# Caenorhabditis elegans dli-1, Dynein light intermediate chain [G5ECK7]

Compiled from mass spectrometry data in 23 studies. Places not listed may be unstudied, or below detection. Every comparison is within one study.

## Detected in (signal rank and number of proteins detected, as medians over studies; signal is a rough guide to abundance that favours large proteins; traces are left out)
adult worm; rank 250 of 2100 (1 study)
embryo; rank 830 of 1900 (1 study)
whole organism; rank 1300 of 4100 (6 studies, 1100 to 2100)
whole body; rank 1500 of 5100 (5 studies, 700 to 2100)
whole animal; rank 1500 of 4700 (4 studies, 1000 to 1900)
young adult; rank 1700 of 5200 (2 studies, 1600 to 1900)
gonad; rank 1300 of 2500 (1 study)
intestine; rank 1300 of 2100 (1 study)
dauer larva; rank 1600 of 3100 (1 study)
larva; rank 1700 of 3300 (1 study)

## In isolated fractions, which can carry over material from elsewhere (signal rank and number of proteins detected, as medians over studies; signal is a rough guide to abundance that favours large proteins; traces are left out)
whole-animal lysate, insoluble fraction; rank 680 of 2700 (1 study)

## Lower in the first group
added Hsp16.2 vs no added chaperone, in insoluble fraction of lysate from non-synchronized hsp-17 deletion Caenorhabditis elegans heated at 37 °C: 1.8-fold (n=4)

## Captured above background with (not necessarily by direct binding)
Hsp16.2 pull-down vs pre-immune serum control, at 20 °C, in antiserum co-immunoprecipitations from lysate of mixed-stage Caenorhabditis elegans worms: 2.5-fold (n=3)
TurboID::PRG-1 pull-down vs TurboID::PIE-1 3'UTR control, in TurboID proximity-labelling pull-downs from adult Caenorhabditis elegans: 2.6-fold (n=3)